Lipids detected in honey bee (Apis mellifera) eggs from an Alberta apiary in late June

Honey bee eggs were collected in late June from queens in field colonies of a beekeeper near Lethbridge, Alberta, pooling ten recently laid eggs per sample. The lipid phase of a two-phase methanol/MTBE extraction was analysed by reversed-phase LC-MS in positive mode. Egg lipids are supplied by the queen, whose diet of royal jelly depends on the pollen that workers collect.

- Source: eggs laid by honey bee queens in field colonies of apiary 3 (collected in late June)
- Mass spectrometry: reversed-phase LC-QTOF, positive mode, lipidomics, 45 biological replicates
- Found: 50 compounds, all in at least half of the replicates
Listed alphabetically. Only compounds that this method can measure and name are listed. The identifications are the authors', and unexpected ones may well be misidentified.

- Adrenic acid
- Arachidic acid
- Behenic acid
- Brassidic acid
- CAR 10:1
- CAR 15:0;O
- CAR 24:1
- Cer 18:0;O2/18:1
- DG 14:1_20:0
- DG 16:0_18:0
- DG 18:0_18:0
- Eicosanedioic acid
- Ethyl palmitate
- FA 12:1
- FA 15:1
- FA 16:1
- FA 19:1
- FAHFA 16:0/10-O-16:0
- Glucosylsphingosine
- Hexadecanedioic acid
- Hydroxydocosanoic acid
- Hydroxyicosanoic acid
- Hydroxypristanic acid
- Isopalmitic acid
- LPC 16:0
- LPC 16:1
- LPC 18:1
- LPE 18:1
- MG 14:0
- MG 16:0
- MG 18:0
- MG 18:1
- MG 20:0
- MG O-18:0
- MG P-18:0
- Nonadecanoic acid
- Palmitic acid
- PC 16:0/16:1
- PC 16:0/18:1
- PC 18:0/18:1
- PC 18:1/18:1
- PE 16:0/20:1
- PE 20:1_14:0
- PE 20:2_16:0
- PE P-16:0/20:4
- SM
- SM 16:1;O2/22:0
- Stearic acid
- TG 14:0_18:1_14:0
- TG 16:0_14:0_18:1

Ethyl palmitate, a component of honey bee brood pheromone, is among the detected compounds, alongside glycerolipids, phospholipids, free fatty acids and acylcarnitines. Annotations are from accurate-mass matching and should be treated as tentative.